## CAR 21:2

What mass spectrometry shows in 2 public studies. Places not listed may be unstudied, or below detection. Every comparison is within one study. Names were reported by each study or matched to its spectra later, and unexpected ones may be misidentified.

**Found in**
  blood serum (Rattus norvegicus); 1 study
  hippocampus (Rattus norvegicus); 1 study
  kidney (Rattus norvegicus); 1 study
  lung (Rattus norvegicus); 1 study
  liver (Rattus norvegicus); 1 study